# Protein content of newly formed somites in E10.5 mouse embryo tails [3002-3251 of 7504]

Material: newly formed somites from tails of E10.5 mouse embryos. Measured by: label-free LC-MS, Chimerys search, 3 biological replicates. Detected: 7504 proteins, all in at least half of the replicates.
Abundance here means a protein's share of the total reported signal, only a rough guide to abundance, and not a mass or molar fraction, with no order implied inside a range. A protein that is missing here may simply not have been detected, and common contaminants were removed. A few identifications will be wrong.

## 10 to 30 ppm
- Abt1 – Activator of basal transcription 1 [Q9QYL7]
- Acad11 – Acyl-CoA dehydrogenase family member 11 [A0A0R4J0I6]
- Adprs – ADP-ribosylhydrolase ARH3 [Q8CG72]
- Akt2 – MCG22777, isoform CRA_a [Q3TY95]
- Aldh6a1 – Methylmalonate-semialdehyde/malonate-semialdehyde dehydrogenase [acylating], mitochondrial [Q9EQ20]
- Anks1 – Ankyrin repeat and SAM domain-containing protein 1A [Q3UHP6]
- Ap1s1 – AP-1 complex subunit sigma-1A [P61967]
- Arap1 – Arf-GAP with Rho-GAP domain, ANK repeat and PH domain-containing protein 1 [Q4LDD4]
- Arfgef2 – Brefeldin A-inhibited guanine nucleotide-exchange protein 2 [A2A5R2]
- Arhgap10 – Rho GTPase-activating protein 10 [Q6Y5D8]
- Arhgap28 – Rho GTPase-activating protein 28 [Q8BN58]
- Arl1 – ADP-ribosylation factor-like protein 1 [P61211]
- Arl6ip5 – PRA1 family protein 3 [Q8R5J9]
- Arpc5l – Actin-related protein 2/3 complex subunit 5-like protein [Q9D898]
- Ascc3 – Activating signal cointegrator 1 complex subunit 3 [E9PZJ8]
- Atg5 – Autophagy protein 5 [Q99J83]
- Atp6v0a1 – V-type proton ATPase subunit a [K3W4T3]
- Atp7a – Copper-transporting ATPase 1 [A2AG68]
- Atxn7l3b – Ataxin-7-like protein 3B [Q3UD01]
- B3glct – Beta-1,3-glucosyltransferase [Q8BHT6]
- Babam2 – BRISC and BRCA1-A complex member 2 [Q8K3W0]
- Baiap2l1 – BAR/IMD domain-containing adapter protein 2-like 1 [Q9DBJ3]
- Bdh1 – D-beta-hydroxybutyrate dehydrogenase, mitochondrial [Q80XN0]
- Bicd2 – Protein bicaudal D homolog 2 [Q921C5]
- Bptf – Bromodomain PHD finger transcription factor [E9Q6A7]
- Brcc3 – Lys-63-specific deubiquitinase BRCC36 [P46737]
- Brd7 – Bromodomain-containing protein 7 [O88665]
- Ca13 – Carbonic anhydrase 13 [Q9D6N1]
- Ca3 – Carbonic anhydrase 3 [P16015]
- Capn1 – Calpain-1 catalytic subunit [O35350]
- Ccdc12 – Coiled-coil domain-containing protein 12 [Q8R344]
- Ccdc9 – Coiled-coil domain-containing protein 9 [D3YW42]
- Ccz1 – Vacuolar fusion protein CCZ1 homolog [Q8C1Y8]
- Cdh1 – Cadherin 1, isoform CRA_b [A0A0R4IZW5]
- Chmp3 – Charged multivesicular body protein 3 [Q9CQ10]
- Chtf18 – CTF18, chromosome transmission fidelity factor 18 homolog (S. cerevisiae), isoform CRA_a [A0A0R4J0I4]
- Cks2 – Cyclin-dependent kinases regulatory subunit 2 [P56390]
- Clp1 – Polyribonucleotide 5'-hydroxyl-kinase Clp1 [Q99LI9]
- Cmas – Cytidine monophospho-N-acetylneuraminic acid synthetase [A0A0R4J0B4]
- Cmss1 – Protein CMSS1 [Q9CZT6]
- Cog5 – Conserved oligomeric Golgi complex subunit 5 [Q8C0L8]
- Cog7 – Conserved oligomeric Golgi complex subunit 7 [A0A0R4J0Q9]
- Col4a1 – Collagen alpha-1(IV) chain [P02463]
- Commd2 – COMM domain-containing protein 2 [Q8BXC6]
- Cops7b – COP9 signalosome complex subunit 7b [Q8BV13]
- Crip2 – Cysteine-rich protein 2 [Q9DCT8]
- Ctu2 – Cytoplasmic tRNA 2-thiolation protein 2 [Q3U308]
- Cyp20a1 – Cytochrome P450 20A1 [Q8BKE6]
- Dab2ip – Putative uncharacterized protein [Q3U2G7]
- Dars2 – Aspartate--tRNA ligase, mitochondrial [Q8BIP0]
- Ddx52 – Probable ATP-dependent RNA helicase DDX52 [Q8K301]
- Dgcr8 – Microprocessor complex subunit DGCR8 [Q9EQM6]
- Dhcr24 – Delta(24)-sterol reductase [Q8VCH6]
- Dhx16 – DEAH (Asp-Glu-Ala-His) box polypeptide 16 [G3X8X0]
- Dnajc17 – DnaJ homolog subfamily C member 17 [Q91WT4]
- Dnmbp – Dynamin-binding protein [A0A0R4J055]
- Dpp9 – Dipeptidyl peptidase 9 [Q8BVG4]
- Ecd – Protein ecdysoneless homolog [Q9CS74]
- Elp6 – Elongator complex protein 6 [Q8BK75]
- Ep400 – E1A-binding protein p400 [Q8CHI8]
- Fam193a – Protein FAM193A [M0QWZ1]
- Fam98a – Protein FAM98A [Q3TJZ6]
- Fbln2 – Fibulin-2 [P37889]
- Fbxl19 – F-box/LRR-repeat protein 19 [Q6PB97]
- Fga – Fibrinogen alpha chain [E9PV24]
- Foxc1 – Forkhead box protein C1 [Q61572]
- Foxk2 – Forkhead box protein K2 [Q3UCQ1]
- Fstl1 – Follistatin-related protein 1 [Q62356]
- Fyttd1 – UAP56-interacting factor [Q91Z49]
- Gcsh – Glycine cleavage system H protein, mitochondrial [Q91WK5]
- Gnaq – Guanine nucleotide-binding protein G(q) subunit alpha [P21279]
- Gnpat – Dihydroxyacetone phosphate acyltransferase [P98192]
- Gnpnat1 – Glucosamine 6-phosphate N-acetyltransferase [Q9JK38]
- Gns – N-acetylglucosamine-6-sulfatase [Q8BFR4]
- Golga4 – Golgin subfamily A member 4 [Q91VW5]
- Golph3 – Golgi phosphoprotein 3 [Q9CRA5]
- Gpatch8 – G patch domain-containing protein 8 [A2A6A1]
- Gpc6 – Glypican 6 [Q8R3X6]
- Grcc10 – Protein C10 [O35127]
- Gsk3a – Glycogen synthase kinase-3 alpha [Q2NL51]
- Gspt2 – Eukaryotic peptide chain release factor GTP-binding subunit ERF3B [Q149F3]
- H2ac21 – Histone H2A type 2-B [Q64522]
- Hace1 – E3 ubiquitin-protein ligase HACE1 [Q3U0D9]
- Hars2 – Histidine--tRNA ligase, mitochondrial [Q99KK9]
- Haus7 – HAUS augmin-like complex subunit 7 [Q8BKT8]
- Hccs – Holocytochrome c-type synthase [P53702]
- Hdac3 – Histone deacetylase 3 [O88895]
- Heatr6 – HEAT repeat-containing protein 6 [Q6P1G0]
- Hgh1 – Protein HGH1 homolog [Q8C3I8]
- Hmg20a – High mobility group protein 20A [Q9DC33]
- Hook3 – Protein Hook homolog 3 [Q8BUK6]
- Hsd17b11 – Estradiol 17-beta-dehydrogenase 11 [Q9EQ06]
- Htt – Huntingtin [G3X9H5]
- Incenp – Inner centromere protein [Q9WU62]
- Keap1 – Kelch-like ECH-associated protein 1 [Q9Z2X8]
- Khdrbs3 – KH domain-containing, RNA-binding, signal transduction-associated protein 3 [Q9R226]
- Kif1b – Kinesin-like protein KIF1B [Q60575]
- Kifbp – KIF-binding protein [Q6ZPU9]
- Lage3 – L antigen family, member 3 [A0A158SIT5]
- Lcmt1 – Leucine carboxyl methyltransferase 1 [A0A0U1RNF2]
- Lrch3 – DISP complex protein LRCH3 [Q8BVU0]
- Lsm7 – U6 snRNA-associated Sm-like protein LSm7 [Q9CQQ8]
- Lxn – Latexin [P70202]
- Magt1 – Magnesium transporter protein 1 [A2ADH1]
- Map2k7 – Dual specificity mitogen-activated protein kinase kinase 7 [Q8CE90]
- Map3k7 – Map3k7 protein [Q923A8]
- Mark2 – Non-specific serine/threonine protein kinase [E9QMP6]
- Mcat – Malonyl-CoA-acyl carrier protein transacylase, mitochondrial [Q8R3F5]
- mCG_120563 – MCG120563, isoform CRA_a [Q3TVP0]
- Mecr – Enoyl-[acyl-carrier-protein] reductase, mitochondrial [Q9DCS3]
- Med16 – Mediator of RNA polymerase II transcription subunit 16 [G3UW74]
- Melk – Maternal embryonic leucine zipper kinase [Q61846]
- Mettl1 – tRNA (guanine-N(7)-)-methyltransferase [Q9Z120]
- Mettl2 – tRNA N(3)-cytidine methyltransferase METTL2 [Q8BMK1]
- Mia2 – Melanoma inhibitory activity protein 2 [H3BKH2]
- Mmut – Methylmalonyl-CoA mutase, mitochondrial [P16332]
- Morc3 – MORC family CW-type zinc finger protein 3 [F7BJB9]
- Mrpl19 – Large ribosomal subunit protein bL19m [Q9D338]
- Mrpl41 – Large ribosomal subunit protein mL41 [Q9CQN7]
- Mrpl46 – Large ribosomal subunit protein mL46 [Q9EQI8]
- Mul1 – Mitochondrial ubiquitin ligase activator of NFKB 1 [Q8VCM5]
- Myo18a – Unconventional myosin-XVIIIa [E9QAX2]
- Myo1c – Unconventional myosin-Ic [Q9WTI7]
- N4bp1 – NEDD4-binding protein 1 [Q6A037]
- N4bp2 – NEDD4-binding protein 2 [F8VQG7]
- Nacc1 – Nucleus accumbens-associated protein 1 [Q7TSZ8]
- Nanp – N-acylneuraminate-9-phosphatase [Q9CPT3]
- Nav1 – Neuron navigator 1 [Q8CH77]
- Nbas – Neuroblastoma-amplified sequence [E9Q411]
- Nbn – Nibrin [Q9R207]
- Ncoa2 – Nuclear receptor coactivator 2 [Q61026]
- Ndufa2 – NADH dehydrogenase [ubiquinone] 1 alpha subcomplex subunit 2 [Q9CQ75]
- Ndufaf2 – NADH dehydrogenase [ubiquinone] 1 alpha subcomplex assembly factor 2 [Q59J78]
- Ndufs7 – NADH dehydrogenase [ubiquinone] iron-sulfur protein 7, mitochondrial [Q9DC70]
- Nfu1 – NFU1 iron-sulfur cluster scaffold homolog, mitochondrial [A0A0N4SUH8]
- Nnt – NAD(P) transhydrogenase, mitochondrial [Q61941]
- Noc4l – Nucleolar complex protein 4 homolog [Q8BHY2]
- Nol7 – U3 small nucleolar RNA-associated protein NOL7 [Q9D7Z3]
- Nsmce3 – MFLJ00211 protein [Q6KAQ0]
- Nubp2 – Cytosolic Fe-S cluster assembly factor NUBP2 [Q9R061]
- Orc4 – Origin recognition complex subunit 4 [O88708]
- Ostc – Oligosaccharyltransferase complex subunit OSTC [Q78XF5]
- Paox – Peroxisomal N1-acetyl-spermine/spermidine [Q4GX45]
- Pard6g – Partitioning defective 6 homolog gamma [Q9JK84]
- Parn – Poly(A)-specific ribonuclease PARN [A0A0R4J0P6]
- Pdcd2 – Programmed cell death 2, isoform CRA_b [A0A0R4J0N5]
- Pecr – Peroxisomal trans-2-enoyl-CoA reductase [Q99MZ7]
- Pef1 – Peflin [Q8BFY6]
- Pfn2 – Profilin-2 [Q9JJV2]
- Phactr4 – Phosphatase and actin regulator 4 [Q501J7]
- Phldb1 – Pleckstrin homology-like domain family B member 1 [D3Z0X5]
- Pign – GPI ethanolamine phosphate transferase 1 [Q9R1S3]
- Pigs – GPI-anchor transamidase component PIGS [Q6PD26]
- Pik3c3 – Phosphatidylinositol 3-kinase catalytic subunit type 3 [Q6PF93]
- Pip4p2 – Type 2 phosphatidylinositol 4,5-bisphosphate 4-phosphatase [Q9CZX7]
- Plp2 – Proteolipid protein 2 [Q0VEW4]
- Podxl – Podocalyxin [Q9R0M4]
- Pofut1 – GDP-fucose protein O-fucosyltransferase 1 [Q91ZW2]
- Polr2f – DNA-directed RNA polymerases I, II, and III subunit RPABC2 [P61219]
- Polr3e – DNA-directed RNA polymerase III subunit RPC5 [Q9CZT4]
- Ppie – Peptidyl-prolyl cis-trans isomerase E [Q9QZH3]
- Ppp1r14b – Protein phosphatase 1 regulatory subunit 14B [Q62084]
- Ppp1r2 – Protein phosphatase inhibitor 2 [Q9DCL8]
- Ppp4r3b – Serine/threonine-protein phosphatase 4 regulatory subunit 3B [Q922R5]
- Prkar2b – cAMP-dependent protein kinase type II-beta regulatory subunit [P31324]
- Prps2 – Ribose-phosphate pyrophosphokinase 2 [Q9CS42]
- Prpsap2 – Putative uncharacterized protein [Q8BK37]
- Prxl2b – Prostamide/prostaglandin F synthase [Q9DB60]
- Ptar1 – Protein prenyltransferase alpha subunit repeat-containing 1 [E9QAB6]
- Ptgr1 – Prostaglandin reductase 1 [Q91YR9]
- Ptpn12 – Tyrosine-protein phosphatase non-receptor type 12 [P35831]
- Rab21 – MKIAA0118 protein [Q6A0C7]
- Rab5a – Ras-related protein Rab-5A [Q9CQD1]
- Ralgps2 – Ras-specific guanine nucleotide-releasing factor RalGPS2 [Q9ERD6]
- Rbm12b2 – RNA-binding protein 12B-B [Q66JV4]
- Rbm42 – RNA-binding protein 42 [Q91V81]
- Rbms1 – RNA-binding motif, single-stranded-interacting protein 1 [E9PZ21]
- Rbp4 – Retinol-binding protein 4 [H7BWY6]
- Reep5 – Receptor expression-enhancing protein [G3X8R0]
- Rer1 – Protein RER1 [Q9CQU3]
- Rftn1 – Raftlin [Q6A0D4]
- Rfx3 – Transcription factor RFX3 [P48381]
- Ric8a – Chaperone Ric-8A [Q3TIR3]
- Rpp40 – Ribonuclease P protein subunit p40 [Q8R1F9]
- Rprd1a – Regulation of nuclear pre-mRNA domain-containing protein 1A [Q8VDS4]
- Rrp8 – Ribosomal RNA-processing protein 8 [E9PVA2]
- Sap30bp – SAP30-binding protein [Q02614]
- Saraf – Store-operated calcium entry-associated regulatory factor [A0A0R4J0D1]
- Sars2 – Serine--tRNA ligase, mitochondrial [Q9JJL8]
- Sco2 – Protein SCO2 homolog, mitochondrial [Q8VCL2]
- Sdc1 – Syndecan [Q3V1F2]
- Sdhc – Succinate dehydrogenase complex, subunit C, integral membrane protein [Q5XK33]
- Selenof – Selenoprotein F [A0A0R4J0K1]
- Skp2 – Putative uncharacterized protein [Q569Z9]
- Slx9 – Ribosome biogenesis protein SLX9 homolog [P58468]
- Smarca1 – SWI/SNF-related matrix-associated actin-dependent regulator of chromatin subfamily A member 1 [Q6PGB8]
- Snrnp27 – U4/U6.U5 small nuclear ribonucleoprotein 27 kDa protein [Q8K194]
- Sos1 – Son of sevenless homolog 1 [Q62245]
- Spcs3 – Signal peptidase complex subunit 3 [Q6ZWQ7]
- Spryd4 – SPRY domain-containing protein 4 [Q91WK1]
- Srp19 – Putative uncharacterized protein [Q9D104]
- Stk38 – Serine/threonine-protein kinase 38 [Q91VJ4]
- Sugp1 – SURP and G-patch domain-containing protein 1 [Q8CH02]
- Supv3l1 – ATP-dependent RNA helicase SUPV3L1, mitochondrial [Q80YD1]
- Svil – Supervillin [E9Q3Z5]
- Taf5 – Transcription initiation factor TFIID subunit 5 [F8VPY2]
- Taf9 – Transcription initiation factor TFIID subunit 9 [Q8VI33]
- Tars2 – Threonine--tRNA ligase, mitochondrial [Q3UQ84]
- Tbc1d5 – Putative uncharacterized protein [Q3U325]
- Tbcc – Tubulin-specific chaperone C [A0A0R4J0M1]
- Tcf25 – Ribosome quality control complex subunit TCF25 [Q8R3L2]
- Tex30 – Testis-expressed protein 30 [Q3TUU5]
- Tgs1 – Trimethylguanosine synthase [Q923W1]
- Thoc7 – THO complex subunit 7 homolog [Q7TMY4]
- Timm9 – Mitochondrial import inner membrane translocase subunit Tim9 [Q9WV98]
- Tk1 – Thymidine kinase [A0A1S6GWJ3]
- Tmed1 – Transmembrane emp24 domain-containing protein 1 [Q3V009]
- Tmem167a – Protein kish-A [Q9CR64]
- Tor1aip1 – Torsin-1A-interacting protein 1 [Q921T2]
- Trir – Telomerase RNA component interacting RNase [Q9D735]
- Trps1 – Zinc finger transcription factor Trps1 [V9GX74]
- Tubal3 – Tubulin alpha chain-like 3 [Q3UX10]
- Tut1 – Speckle targeted PIP5K1A-regulated poly(A) polymerase [Q8R3F9]
- Txlng – Gamma-taxilin [Q8BHN1]
- Ube2g1 – Ubiquitin-conjugating enzyme E2 G1 [P62254]
- Ube2h – Putative uncharacterized protein [Q3V2N4]
- Ube2r2 – Ubiquitin-conjugating enzyme E2 R2 [Q6ZWZ2]
- Ube2s – MCG20927, isoform CRA_b [A0A0U1RQ37]
- Ubr1 – E3 ubiquitin-protein ligase UBR1 [O70481]
- Uck2 – Uridine kinase [Q543C2]
- Ufd1 – Ubiquitin recognition factor in ER-associated degradation protein 1 [P70362]
- Ufl1 – E3 UFM1-protein ligase 1 [Q8CCJ3]
- Usp36 – Ubiquitin carboxyl-terminal hydrolase 36 [B1AQJ2]
- Usp8 – Ubiquitin carboxyl-terminal hydrolase 8 [A2AI52]
- Vat1 – Putative uncharacterized protein [Q3TXD3]
- Vps28 – Vacuolar protein sorting-associated protein 28 homolog [Q9D1C8]
- Vwa5a – von Willebrand factor A domain-containing protein 5A [Q99KC8]
- Wasl – Wiskott-Aldrich syndrome-like (Human) [Q7TPN5]
- Wdfy3 – WD repeat and FYVE domain-containing protein 3 [G3UYW1]
- Wipi2 – WD repeat domain phosphoinositide-interacting protein 2 [Q80W47]
- Xrn1 – 5'-3' exoribonuclease 1 [F8VQ87]
- Yeats4 – YEATS domain-containing protein 4 [Q9CR11]
- Yipf5 – Protein YIPF5 [Q9EQQ2]
- Zfp532 – Zinc finger protein 532 [S4R2I9]
- Zmiz1 – Zinc finger MIZ domain-containing protein 1 [Q6P1E1]
- Znf330 – Zinc finger protein 330 [Q922H9]
- Znf598 – E3 ubiquitin-protein ligase ZNF598 [Q80YR4]
- Znhit6 – Box C/D snoRNA protein 1 [Q3UFB2]
- Zwilch – Protein zwilch homolog [G3X9Z0]
- Zzef1 – Zinc finger ZZ-type and EF-hand domain-containing protein 1 [A0A140LJ04]